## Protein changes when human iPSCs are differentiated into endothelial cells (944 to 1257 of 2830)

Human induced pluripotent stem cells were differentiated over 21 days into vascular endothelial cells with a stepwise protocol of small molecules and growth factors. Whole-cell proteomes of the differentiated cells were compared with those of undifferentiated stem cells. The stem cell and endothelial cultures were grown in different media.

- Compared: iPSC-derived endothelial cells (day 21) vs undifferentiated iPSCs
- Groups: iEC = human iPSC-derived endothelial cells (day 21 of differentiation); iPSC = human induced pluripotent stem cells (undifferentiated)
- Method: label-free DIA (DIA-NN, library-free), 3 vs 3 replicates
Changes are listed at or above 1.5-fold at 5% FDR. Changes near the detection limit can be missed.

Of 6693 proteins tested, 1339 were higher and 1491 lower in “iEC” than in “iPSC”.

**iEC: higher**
Protein disulfide-isomerase TMX3 (TMX3): 6.1×, 3/3 agree, q=0.0004; TBC1 domain family member 10A (TBC1D10A): 6×, 3/3 agree, q=0.003; Serum paraoxonase/arylesterase 2 (PON2): 6×, 3/3 agree, q=0.0005; Zinc finger CCCH-type antiviral protein 1-like (ZC3HAV1L): 6×, 3/3 agree, q=0.005; UMP-CMP kinase (CMPK1): 6×, 3/3 agree, q=0.0009; Ephrin type-A receptor 2 (EPHA2): 6×, 3/3 agree, q=0.003; Coiled-coil domain-containing protein 93 (CCDC93): 6×, 3/3 agree, q=0.02; Chondroitin sulfate glucuronyltransferase (CHPF2): 6×, 3/3 agree, q=0.002; Constitutive coactivator of PPAR-gamma-like protein 1 (FAM120A): 5.9×, 3/3 agree, q=0.0002; Microsomal glutathione S-transferase 2 (MGST2): 5.9×, 3/3 agree, q=0.003; Serine/threonine-protein phosphatase 2B catalytic subunit gamma isoform (PPP3CC): 5.9×, 3/3 agree, q=0.02; Catechol O-methyltransferase (COMT): 5.9×, 3/3 agree, q=0.0002; Procollagen-lysine,2-oxoglutarate 5-dioxygenase 2 (PLOD2): 5.8×, 3/3 agree, q=0.001; Ras-associated and pleckstrin homology domains-containing protein 1 (RAPH1): 5.8×, 3/3 agree, q=0.0009; MICOS complex subunit MIC13 (MICOS13): 5.8×, 3/3 agree, q=0.0009; MARVEL domain-containing protein 1 (MARVELD1): 5.8×, 3/3 agree, q=0.01; COMM domain-containing protein 2 (COMMD2): 5.8×, 3/3 agree, q=0.003; Torsin-4A (TOR4A): 5.8×, 3/3 agree, q=0.01; ADP-ribosylation factor GTPase-activating protein 3 (ARFGAP3): 5.8×, 3/3 agree, q=0.002; Telomerase protein component 1 (TEP1): 5.8×, 3/3 agree, q=0.009; Transforming acidic coiled-coil-containing protein 1 (TACC1): 5.8×, 3/3 agree, q=0.002; Phosphatidylinositol 3,4,5-trisphosphate-dependent Rac exchanger 2 protein (PREX2): 5.8×, 2/2 agree, q=0.01; Exostosin-1 (EXT1): 5.7×, 3/3 agree, q=0.009.
Echinoderm microtubule-associated protein-like 3 (EML3): 5.7×, 3/3 agree, q=0.002; Rab11 family-interacting protein 5 (RAB11FIP5): 5.7×, 3/3 agree, q=0.0007; Bisphosphoglycerate mutase (BPGM): 5.7×, 3/3 agree, q=0.01; Reticulon-2 (RTN2): 5.7×, 2/2 agree, q=0.006; Sorting nexin-9 (SNX9): 5.7×, 3/3 agree, q=0.0003; Annexin A6 (ANXA6): 5.7×, 3/3 agree, q=0.005; N-acetyl-D-glucosamine kinase (NAGK): 5.7×, 3/3 agree, q=0.0005; Protein YIF1A (YIF1A): 5.7×, 3/3 agree, q=0.0003; Endoplasmic reticulum protein SC65 (P3H4): 5.7×, 3/3 agree, q=0.0004; Annexin A4 (ANXA4): 5.6×, 3/3 agree, q=0.002; Intersectin-2 (ITSN2): 5.6×, 3/3 agree, q=0.003; Vesicle-trafficking protein SEC22b (SEC22B): 5.6×, 3/3 agree, q=0.0002; Serine/threonine-protein kinase 10 (STK10): 5.6×, 3/3 agree, q=0.003; Nucleotide exchange factor SIL1 (SIL1): 5.6×, 3/3 agree, q=0.001; Ral guanine nucleotide dissociation stimulator-like 2 (RGL2): 5.6×, 3/3 agree, q=0.004; Protein S100-A13 (S100A13): 5.6×, 3/3 agree, q=0.003; Filamin-A-interacting protein 1 (FILIP1): 5.5×, 3/3 agree, q=0.01; Presequence protease, mitochondrial (PITRM1): 5.5×, 3/3 agree, q=0.0004; Platelet-derived growth factor receptor beta (PDGFRB): 5.5×, 3/3 agree, q=0.03; Adaptin ear-binding coat-associated protein 2 (NECAP2): 5.5×, 3/3 agree, q=0.0004; Cystatin-C (CST3): 5.5×, 3/3 agree, q=0.002; ER degradation-enhancing alpha-mannosidase-like protein 3 (EDEM3): 5.5×, 3/3 agree, q=0.0006; CASP8-associated protein 2 (CASP8AP2): 5.4×, 3/3 agree, q=0.0008.
Intracellular hyaluronan-binding protein 4 (HABP4): 5.4×, 3/3 agree, q=0.01; Ribonuclease inhibitor (RNH1): 5.4×, 3/3 agree, q=0.001; Protein transport protein Sec24D (SEC24D): 5.4×, 3/3 agree, q=0.0006; RUN and FYVE domain-containing protein 2 (RUFY2): 5.4×, 3/3 agree, q=0.001; Sterol O-acyltransferase 1 (SOAT1): 5.4×, 3/3 agree, q=0.004; CAP-Gly domain-containing linker protein 1 (CLIP1): 5.4×, 3/3 agree, q=0.002; Coiled-coil domain-containing protein 22 (CCDC22): 5.4×, 3/3 agree, q=0.0006; Endophilin-B1 (SH3GLB1): 5.4×, 3/3 agree, q=0.0003; Triple functional domain protein (TRIO): 5.3×, 3/3 agree, q=0.002; Mitogen-activated protein kinase 12 (MAPK12): 5.3×, 3/3 agree, q=0.02; Metalloproteinase inhibitor 1 (TIMP1): 5.3×, 3/3 agree, q=0.005; LIM domain only protein 7 (LMO7): 5.3×, 3/3 agree, q=0.0008; Glycogen phosphorylase, brain form (PYGB): 5.3×, 3/3 agree, q=0.001; Dipeptidyl peptidase 4 (DPP4): 5.3×, 2/2 agree, q=0.01; Atlastin-3 (ATL3): 5.3×, 3/3 agree, q=0.0006; RILP-like protein 1 (RILPL1): 5.3×, 3/3 agree, q=0.01; Filamin-B (FLNB): 5.3×, 3/3 agree, q=0.0002; Protein transport protein Sec23A (SEC23A): 5.3×, 3/3 agree, q=0.0005; Serine/threonine-protein kinase MRCK alpha (CDC42BPA): 5.3×, 3/3 agree, q=0.0006; Lipase maturation factor 2 (LMF2): 5.3×, 3/3 agree, q=0.0006; Prolyl 4-hydroxylase subunit alpha-1 (P4HA1): 5.3×, 3/3 agree, q=0.002; Microfibrillar-associated protein 2 (MFAP2): 5.3×, 2/2 agree, q=0.02; Myosin regulatory light chain 12B (MYL12B/MYL12A): 5.3×, 3/3 agree, q=0.0003.
Ribosome maturation protein SBDS (SBDS): 5.3×, 3/3 agree, q=0.002; Adenylate kinase isoenzyme 1 (AK1): 5.2×, 3/3 agree, q=0.001; Keratin, type I cytoskeletal 18 (KRT18): 5.2×, 3/3 agree, q=0.005; Peroxiredoxin-like 2C (PRXL2C): 5.2×, 3/3 agree, q=0.03; Thymosin beta-10 (TMSB10): 5.2×, 3/3 agree, q=0.04; Vinexin (SORBS3): 5.2×, 3/3 agree, q=0.004; UDP-glucose:glycoprotein glucosyltransferase 2 (UGGT2): 5.2×, 3/3 agree, q=0.0008; CLK4-associating serine/arginine rich protein (CLASRP): 5.2×, 3/3 agree, q=0.01; Esterase OVCA2 (OVCA2): 5.2×, 3/3 agree, q=0.001; Endogenous retrovirus group K member 7 Pol protein (ERVK-7/ERVK-19): 5.2×, 3/3 agree, q=0.03; Kelch-like protein 4 (KLHL4): 5.1×, 3/3 agree, q=0.003; Thymosin beta-4 (TMSB4X): 5.1×, 3/3 agree, q=0.02; Actin-binding protein WASF1 (WASF1): 5.1×, 2/2 agree, q=0.03; NADH-cytochrome b5 reductase 3 (CYB5R3): 5.1×, 3/3 agree, q=0.0005; AP2-associated protein kinase 1 (AAK1): 5.1×, 3/3 agree, q=0.001; Calpain small subunit 1 (CAPNS1): 5.1×, 3/3 agree, q=0.005; UPF0461 protein C5orf24 (C5orf24): 5.1×, 3/3 agree, q=0.005; Prolyl 3-hydroxylase 1 (P3H1): 5.1×, 3/3 agree, q=0.0005; Calponin-1 (CNN1): 5×, 3/3 agree, q=0.002; Arylsulfatase A (ARSA): 5×, 3/3 agree, q=0.005; Protein LZIC (LZIC): 5×, 2/2 agree, q=0.03; Transmembrane glycoprotein NMB (GPNMB): 5×, 2/2 agree, q=0.02; Ran-binding protein 6 (RANBP6): 5×, 3/3 agree, q=0.001.
Paxillin (PXN): 5×, 3/3 agree, q=0.002; Protocadherin Fat 1 (FAT1): 5×, 3/3 agree, q=0.001; Rho GDP-dissociation inhibitor 1 (ARHGDIA): 5×, 3/3 agree, q=0.004; Moesin (MSN): 5×, 3/3 agree, q=0.0004; Lipase maturation factor 1 (LMF1): 5×, 3/3 agree, q=0.006; Persulfide dioxygenase ETHE1, mitochondrial (ETHE1): 5×, 3/3 agree, q=0.001; Ras-related protein Rab-38 (RAB38/RAB32): 5×, 3/3 agree, q=0.002; TOM1-like protein 2 (TOM1L2): 5×, 3/3 agree, q=0.002; Protein disulfide-isomerase A5 (PDIA5): 5×, 3/3 agree, q=0.0006; Dehydrogenase/reductase SDR family member 1 (DHRS1): 5×, 3/3 agree, q=0.003; Inverted formin-2 (INF2): 4.9×, 3/3 agree, q=0.0006; Protein GREB1 (GREB1): 4.9×, 3/3 agree, q=0.006; Diacylglycerol kinase alpha (DGKA): 4.9×, 3/3 agree, q=0.002; Carbohydrate sulfotransferase 3 (CHST3): 4.9×, 3/3 agree, q=0.02; Tumor necrosis factor alpha-induced protein 8-like protein 1 (TNFAIP8L1): 4.9×, 3/3 agree, q=0.02; Coactosin-like protein (COTL1): 4.9×, 3/3 agree, q=0.003; Probable E3 ubiquitin-protein ligase DTX2 (DTX2): 4.9×, 2/2 agree, q=0.03; Signal-induced proliferation-associated protein 1 (SIPA1): 4.9×, 3/3 agree, q=0.005; Reticulocalbin-1 (RCN1): 4.9×, 3/3 agree, q=0.004; CBP80/20-dependent translation initiation factor (CTIF): 4.9×, 3/3 agree, q=0.008; Mitochondrial outer membrane protein SLC25A46 (SLC25A46): 4.9×, 3/3 agree, q=0.004; Protein-tyrosine sulfotransferase 1 (TPST1): 4.8×, 3/3 agree, q=0.001; Rho GTPase-activating protein 18 (ARHGAP18): 4.8×, 3/3 agree, q=0.03.
Peroxisomal acyl-coenzyme A oxidase 3 (ACOX3): 4.8×, 3/3 agree, q=0.0005; Collagen alpha-2(VI) chain (COL6A2): 4.8×, 3/3 agree, q=0.004; MAP7 domain-containing protein 1 (MAP7D1): 4.8×, 3/3 agree, q=0.001; NADP-dependent malic enzyme (ME1): 4.8×, 3/3 agree, q=0.005; Necdin (NDN): 4.8×, 3/3 agree, q=0.007; Protein transport protein Sec31A (SEC31A): 4.8×, 3/3 agree, q=0.0006; EGF-like repeat and discoidin I-like domain-containing protein 3 (EDIL3): 4.8×, 3/3 agree, q=0.003; Cyclin-dependent kinase 17 (CDK17): 4.8×, 3/3 agree, q=0.002; Glutamate dehydrogenase 2, mitochondrial (GLUD2): 4.7×, 3/3 agree, q=0.04; Integrin beta-1 (ITGB1): 4.7×, 3/3 agree, q=0.001; Glycosyltransferase 8 domain-containing protein 1 (GLT8D1): 4.7×, 3/3 agree, q=0.0006; Butyrophilin subfamily 2 member A1 (BTN2A1): 4.7×, 3/3 agree, q=0.002; Histone deacetylase 7 (HDAC7): 4.7×, 3/3 agree, q=0.002; Protein FAM8A1 (FAM8A1): 4.7×, 3/3 agree, q=0.003; Probable aminopeptidase NPEPL1 (NPEPL1): 4.7×, 3/3 agree, q=0.0007; RNA 3'-terminal phosphate cyclase (RTCA): 4.7×, 3/3 agree, q=0.0006; Twinfilin-1 (TWF1): 4.7×, 3/3 agree, q=0.002; Pleckstrin homology-like domain family B member 1 (PHLDB1): 4.7×, 3/3 agree, q=0.001; Myeloid-derived growth factor (MYDGF): 4.7×, 3/3 agree, q=0.0003; Glycylpeptide N-tetradecanoyltransferase 2 (NMT2): 4.7×, 3/3 agree, q=0.003; Ras-related protein Rab-27B (RAB27B/RAB27A): 4.7×, 3/3 agree, q=0.002; Tensin-3 (TNS3): 4.7×, 3/3 agree, q=0.006; Protein RER1 (RER1): 4.6×, 3/3 agree, q=0.0006.
Forkhead box protein K1 (FOXK1): 4.6×, 3/3 agree, q=0.003; Ribosomal protein eS27-like (RPS27L): 4.6×, 3/3 agree, q=0.0005; Phosphatidylinositol-3,5-bisphosphate 3-phosphatase MTMR6 (MTMR6): 4.6×, 3/3 agree, q=0.004; Peroxisomal membrane protein 11B (PEX11B): 4.6×, 3/3 agree, q=0.002; Glutaminase kidney isoform, mitochondrial (GLS): 4.6×, 3/3 agree, q=0.001; Cathepsin Z (CTSZ): 4.6×, 3/3 agree, q=0.01; Tax1-binding protein 3 (TAX1BP3): 4.6×, 3/3 agree, q=0.0008; Ras-related protein Rab-27A (RAB27A): 4.6×, 3/3 agree, q=0.009; Furin (FURIN): 4.6×, 3/3 agree, q=0.02; Actin-related protein 2/3 complex subunit 5 (ARPC5): 4.5×, 3/3 agree, q=0.001; Prostaglandin F2 receptor negative regulator (PTGFRN): 4.5×, 3/3 agree, q=0.008; NAD(P) transhydrogenase, mitochondrial (NNT): 4.5×, 3/3 agree, q=0.001; Actin, gamma-enteric smooth muscle (ACTG2/ACTA1): 4.5×, 3/3 agree, q=0.005; Phosphatidylcholine translocator ABCB4 (ABCB4): 4.5×, 3/3 agree, q=0.02; GDP-fucose protein O-fucosyltransferase 2 (POFUT2): 4.5×, 3/3 agree, q=0.0008; Protein spire homolog 1 (SPIRE1): 4.5×, 3/3 agree, q=0.02; SLIT-ROBO Rho GTPase-activating protein 1 (SRGAP1): 4.5×, 3/3 agree, q=0.008; Pleckstrin homology domain-containing family O member 2 (PLEKHO2): 4.5×, 3/3 agree, q=0.01; Serpin B7 (SERPINB7): 4.4×, 3/3 agree, q=0.03.

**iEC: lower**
Scavenger receptor class B member 1 (SCARB1): 5.3×, 3/3 agree, q=0.002; DNA-directed RNA polymerase I subunit RPA49 (POLR1E): 5.3×, 3/3 agree, q=0.002; High mobility group nucleosome-binding domain-containing protein 5 (HMGN5): 5.3×, 3/3 agree, q=0.01; Flap endonuclease 1 (FEN1): 5.3×, 3/3 agree, q=0.004; Ubiquilin-4 (UBQLN4): 5.3×, 3/3 agree, q=0.002; Replication factor C subunit 1 (RFC1): 5.3×, 3/3 agree, q=0.0004; MAU2 chromatid cohesion factor homolog (MAU2): 5.2×, 3/3 agree, q=0.0007; Structural maintenance of chromosomes protein 1A (SMC1A): 5.2×, 3/3 agree, q=0.0005; ADP-ribose glycohydrolase OARD1 (OARD1): 5.2×, 3/3 agree, q=0.009; THO complex subunit 7 (THOC7): 5.2×, 3/3 agree, q=0.004; Zinc finger protein 516 (ZNF516): 5.2×, 3/3 agree, q=0.005; Zinc finger protein 195 (ZNF195): 5.2×, 3/3 agree, q=0.007; Telomeric repeat-binding factor 1 (TERF1): 5.2×, 3/3 agree, q=0.005; Structural maintenance of chromosomes protein 3 (SMC3): 5.2×, 3/3 agree, q=0.0005; Single-stranded DNA-binding protein 3 (SSBP3): 5.2×, 3/3 agree, q=0.01; Acyl-CoA synthetase short-chain family member 3, mitochondrial (ACSS3): 5.2×, 3/3 agree, q=0.004; Small ubiquitin-related modifier 5 (SUMO1P1/SUMO1): 5.2×, 3/3 agree, q=0.004; Lipopolysaccharide-responsive and beige-like anchor protein (LRBA): 5.1×, 3/3 agree, q=0.001; Ceramide synthase 4 (CERS4): 5.1×, 2/2 agree, q=0.007; E1A-binding protein p400 (EP400): 5.1×, 3/3 agree, q=0.002; DBIRD complex subunit ZNF326 (ZNF326): 5.1×, 3/3 agree, q=0.004.
BAR/IMD domain-containing adapter protein 2-like 1 (BAIAP2L1): 5.1×, 2/2 agree, q=0.02; Cleavage stimulation factor subunit 2 tau variant (CSTF2T): 5.1×, 3/3 agree, q=0.002; Zinc finger protein 592 (ZNF592): 5.1×, 3/3 agree, q=0.009; Protein FAM76B (FAM76B/FAM76A): 5.1×, 2/2 agree, q=0.008; E3 ubiquitin-protein ligase E3D (UBE3D): 5.1×, 3/3 agree, q=0.004; Pogo transposable element with ZNF domain (POGZ): 5.1×, 3/3 agree, q=0.0006; GPI-N-acetylgalactosamine transferase PGAP4 (PGAP4): 5.1×, 3/3 agree, q=0.004; Ribonuclease 3 (DROSHA): 5.1×, 3/3 agree, q=0.005; Zinc finger protein GLI2 (GLI2): 5×, 3/3 agree, q=0.006; Histone-lysine N-methyltransferase 2A (KMT2A): 5×, 3/3 agree, q=0.002; Creatine kinase B-type (CKB): 5×, 3/3 agree, q=0.02; Endonuclease III-like protein 1 (NTHL1): 5×, 3/3 agree, q=0.0005; Arginine/serine-rich coiled-coil protein 2 (RSRC2): 5×, 3/3 agree, q=0.01; rRNA-processing protein FCF1 homolog (FCF1): 5×, 3/3 agree, q=0.001; Tyrosine-protein kinase BAZ1B (BAZ1B): 5×, 3/3 agree, q=0.0009; Histone lysine demethylase PHF8 (PHF8): 5×, 3/3 agree, q=0.002; RNA-binding protein with multiple splicing (RBPMS): 5×, 3/3 agree, q=0.0004; Histone H4 (H4C1): 5×, 3/3 agree, q=0.0006; Nuclear transcription factor Y subunit beta (NFYB): 5×, 3/3 agree, q=0.0009; Carbamoyl-phosphate synthase [ammonia], mitochondrial (CPS1): 5×, 3/3 agree, q=0.02; GDP-D-glucose phosphorylase 1 (GDPGP1): 5×, 2/2 agree, q=0.03.
Pre-mRNA-splicing factor 38A (PRPF38A): 5×, 3/3 agree, q=0.0006; DNA polymerase delta subunit 2 (POLD2): 4.9×, 3/3 agree, q=0.0009; Immunoglobulin superfamily member 8 (IGSF8): 4.9×, 3/3 agree, q=0.006; Zinc finger protein 444 (ZNF444): 4.9×, 2/2 agree, q=0.01; Protein PALS2 (PALS2): 4.8×, 3/3 agree, q=0.0007; Proliferating cell nuclear antigen (PCNA): 4.8×, 3/3 agree, q=0.0005; E3 ubiquitin-protein ligase RING2 (RNF2): 4.8×, 3/3 agree, q=0.0006; Neuralized-like protein 4 (NEURL4): 4.8×, 2/2 agree, q=0.03; Zinc finger protein 281 (ZNF281): 4.8×, 3/3 agree, q=0.002; General transcription factor 3C polypeptide 2 (GTF3C2): 4.8×, 3/3 agree, q=0.001; INO80 complex subunit B (INO80B): 4.8×, 3/3 agree, q=0.01; Sentrin-specific protease 2 (SENP2): 4.8×, 3/3 agree, q=0.003; Phospholipid transfer protein (PLTP): 4.8×, 3/3 agree, q=0.002; Tight junction protein 2 (TJP2): 4.8×, 3/3 agree, q=0.0009; Ribonucleoside-diphosphate reductase subunit M2 (RRM2): 4.8×, 2/2 agree, q=0.008; Myelin expression factor 2 (MYEF2): 4.8×, 3/3 agree, q=0.005; Serine/threonine-protein kinase PAK 1 (PAK1): 4.7×, 3/3 agree, q=0.004; SWI/SNF-related matrix-associated actin-dependent regulator of chromatin subfamily D member 2 (SMARCD2): 4.7×, 3/3 agree, q=0.002; Homer protein homolog 1 (HOMER1): 4.7×, 3/3 agree, q=0.002; Death-associated protein kinase 1 (DAPK1): 4.7×, 3/3 agree, q=0.01; Ankyrin-3 (ANK3): 4.7×, 3/3 agree, q=0.009.
Pentatricopeptide repeat-containing protein 1, mitochondrial (PTCD1): 4.7×, 3/3 agree, q=0.002; Nuclear valosin-containing protein-like (NVL): 4.7×, 3/3 agree, q=0.001; TCF3 fusion partner (TFPT): 4.7×, 3/3 agree, q=0.01; PDZ domain-containing protein 11 (PDZD11): 4.7×, 2/2 agree, q=0.02; U3 small nucleolar RNA-associated protein 18 homolog (UTP18): 4.7×, 3/3 agree, q=0.001; Alpha/beta hydrolase domain-containing protein 17B (ABHD17B): 4.7×, 3/3 agree, q=0.001; NF-kappa-B inhibitor-like protein 1 (NFKBIL1): 4.6×, 2/2 agree, q=0.02; Chromodomain-helicase-DNA-binding protein 3 (CHD3/CHD4): 4.6×, 3/3 agree, q=0.0005; Nuclear mitotic apparatus protein 1 (NUMA1): 4.6×, 3/3 agree, q=0.004; 2-methoxy-6-polyprenyl-1,4-benzoquinol methylase, mitochondrial (COQ5): 4.6×, 3/3 agree, q=0.003; Structural maintenance of chromosomes protein 6 (SMC6): 4.6×, 3/3 agree, q=0.001; Transcription elongation factor A protein 2 (TCEA2): 4.6×, 2/2 agree, q=0.01; E3 ubiquitin-protein ligase TRIM33 (TRIM33): 4.6×, 3/3 agree, q=0.0007; Tetratricopeptide repeat protein 33 (TTC33): 4.6×, 2/2 agree, q=0.02; Methyl-CpG-binding domain protein 3 (MBD3): 4.5×, 3/3 agree, q=0.0008; General transcription factor 3C polypeptide 3 (GTF3C3): 4.5×, 3/3 agree, q=0.001; BRCA1-A complex subunit Abraxas 1 (ABRAXAS1): 4.5×, 2/2 agree, q=0.02; Histone deacetylase complex subunit SAP130 (SAP130): 4.5×, 2/2 agree, q=0.007; ATPase MORC2 (MORC2): 4.5×, 3/3 agree, q=0.002; Sentrin-specific protease 1 (SENP1): 4.5×, 2/2 agree, q=0.03; THAP domain-containing protein 1 (THAP1): 4.5×, 3/3 agree, q=0.009.
Pre-mRNA-splicing factor CWC22 homolog (CWC22): 4.5×, 3/3 agree, q=0.0006; DNA methyltransferase 1-associated protein 1 (DMAP1): 4.5×, 3/3 agree, q=0.003; Amidophosphoribosyltransferase (PPAT): 4.5×, 3/3 agree, q=0.02; Ras-related protein Rab-3A (RAB3A): 4.5×, 3/3 agree, q=0.02; MAP kinase-activated protein kinase 3 (MAPKAPK3): 4.5×, 3/3 agree, q=0.007; Histone deacetylase 2 (HDAC2): 4.4×, 3/3 agree, q=0.0008; SWI/SNF complex subunit SMARCC2 (SMARCC2/SMARCC1): 4.4×, 3/3 agree, q=0.0007; Band 4.1-like protein 5 (EPB41L5): 4.4×, 3/3 agree, q=0.002; UTP--glucose-1-phosphate uridylyltransferase (UGP2): 4.4×, 3/3 agree, q=0.005; Poly(A) polymerase gamma (PAPOLG): 4.4×, 3/3 agree, q=0.002; 28S rRNA (uridine-N(3))-methyltransferase (SPOUT1): 4.4×, 3/3 agree, q=0.001; Ribose-phosphate pyrophosphokinase 1 (PRPS1): 4.4×, 3/3 agree, q=0.01; KAT8 regulatory NSL complex subunit 1 (KANSL1): 4.4×, 2/2 agree, q=0.02; Trimethylguanosine synthase (TGS1): 4.4×, 3/3 agree, q=0.003; Protein BANP (BANP): 4.4×, 3/3 agree, q=0.007; Retinoid-inducible serine carboxypeptidase (SCPEP1): 4.4×, 3/3 agree, q=0.004; Steroid hormone receptor ERR1 (ESRRA): 4.4×, 3/3 agree, q=0.01; Suppressor of SWI4 1 homolog (PPAN): 4.4×, 3/3 agree, q=0.002; Bromodomain-containing protein 8 (BRD8): 4.4×, 3/3 agree, q=0.005; Probable ATP-dependent RNA helicase DDX49 (DDX49): 4.4×, 3/3 agree, q=0.003; RNA-binding motif protein, X-linked 2 (RBMX2): 4.4×, 2/2 agree, q=0.005.
Ribosomal RNA processing protein 1 homolog B (RRP1B): 4.3×, 3/3 agree, q=0.001; WD repeat-containing protein 43 (WDR43): 4.3×, 3/3 agree, q=0.002; Synaptic vesicle membrane protein VAT-1 homolog-like (VAT1L): 4.3×, 2/2 agree, q=0.005; Protein RCC2 (RCC2): 4.3×, 3/3 agree, q=0.0004; Transcription elongation factor SPT4 (SUPT4H1): 4.3×, 3/3 agree, q=0.002; Cystathionine beta-synthase (CBS): 4.3×, 3/3 agree, q=0.03; rRNA-processing protein UTP23 homolog (UTP23): 4.3×, 3/3 agree, q=0.005; TBC1 domain family member 31 (TBC1D31): 4.3×, 2/2 agree, q=0.02; Zinc finger protein 775 (ZNF775): 4.3×, 2/2 agree, q=0.01; HAUS augmin-like complex subunit 8 (HAUS8): 4.3×, 2/2 agree, q=0.02; 28S rRNA (cytosine-C(5))-methyltransferase (NSUN5): 4.3×, 3/3 agree, q=0.003; Remodeling and spacing factor 1 (RSF1): 4.3×, 3/3 agree, q=0.005; Mitochondrial fission process protein 1 (MTFP1): 4.3×, 3/3 agree, q=0.002; Regulator of nonsense transcripts 3B (UPF3B): 4.3×, 3/3 agree, q=0.002; Zinc finger protein ubi-d4 (DPF2): 4.2×, 3/3 agree, q=0.001; Equilibrative nucleoside transporter 3 (SLC29A3): 4.2×, 3/3 agree, q=0.01; Coiled-coil domain-containing protein 117 (CCDC117): 4.2×, 2/2 agree, q=0.02; Nucleolar protein 12 (NOL12): 4.2×, 2/2 agree, q=0.02; Nucleolar protein 14 (NOP14): 4.2×, 3/3 agree, q=0.003; Centromere protein V (CENPV): 4.2×, 3/3 agree, q=0.002; D-beta-hydroxybutyrate dehydrogenase, mitochondrial (BDH1): 4.2×, 3/3 agree, q=0.007.
SAFB-like transcription modulator (SLTM): 4.2×, 3/3 agree, q=0.002; Protein FAM234A (FAM234A): 4.2×, 3/3 agree, q=0.02; Bromodomain-containing protein 4 (BRD4): 4.2×, 3/3 agree, q=0.001; DNA topoisomerase 2-binding protein 1 (TOPBP1): 4.2×, 2/2 agree, q=0.01; HEAT repeat-containing protein 1 (HEATR1): 4.2×, 3/3 agree, q=0.001; Probable ATP-dependent RNA helicase DHX37 (DHX37): 4.2×, 3/3 agree, q=0.004; STAGA complex 65 subunit gamma (SUPT7L): 4.2×, 2/2 agree, q=0.03; WAP, Kazal, immunoglobulin, Kunitz and NTR domain-containing protein 2 (WFIKKN2): 4.2×, 2/2 agree, q=0.02; SWI/SNF-related matrix-associated actin-dependent regulator of chromatin subfamily A member 2 (SMARCA2/SMARCA4): 4.2×, 3/3 agree, q=0.0009; Ras-specific guanine nucleotide-releasing factor RalGPS2 (RALGPS2): 4.1×, 2/2 agree, q=0.02; Protein RRP5 homolog (PDCD11): 4.1×, 3/3 agree, q=0.002; Bifunctional peptidase and (3S)-lysyl hydroxylase JMJD7 (JMJD7): 4.1×, 2/2 agree, q=0.008; Ribosome biogenesis protein BMS1 homolog (BMS1): 4.1×, 3/3 agree, q=0.001; Long-chain fatty acid transport protein 6 (SLC27A6): 4.1×, 2/2 agree, q=0.02; Menin (MEN1): 4.1×, 3/3 agree, q=0.003; Bifunctional epoxide hydrolase 2 (EPHX2): 4.1×, 3/3 agree, q=0.02; DDB1- and CUL4-associated factor 13 (DCAF13): 4.1×, 3/3 agree, q=0.004; Nucleolar protein 11 (NOL11): 4.1×, 3/3 agree, q=0.002; Protein Jade-3 (JADE3): 4.1×, 3/3 agree, q=0.01; Protein 4.1 (EPB41): 4.1×, 3/3 agree, q=0.01; Uncharacterized protein C11orf98 (C11orf98): 4.1×, 3/3 agree, q=0.002.
RNA cytidine acetyltransferase (NAT10): 4.1×, 3/3 agree, q=0.001; RNA-binding protein 4B (RBM4B/RBM4): 4.1×, 3/3 agree, q=0.001; Transmembrane protein 164 (TMEM164): 4.1×, 3/3 agree, q=0.01; Transcriptional repressor protein YY1 (YY1/ZFP42): 4.1×, 3/3 agree, q=0.001; SURP and G-patch domain-containing protein 2 (SUGP2): 4.1×, 3/3 agree, q=0.001; Protein HIRA (HIRA): 4.1×, 3/3 agree, q=0.004; SWI/SNF-related matrix-associated actin-dependent regulator of chromatin subfamily E member 1 (SMARCE1): 4×, 3/3 agree, q=0.002; Sister chromatid cohesion protein PDS5 homolog A (PDS5A): 4×, 3/3 agree, q=0.001; Beta-arrestin-2 (ARRB2): 4×, 2/2 agree, q=0.03; Polyribonucleotide 5'-hydroxyl-kinase Clp1 (CLP1): 4×, 3/3 agree, q=0.004.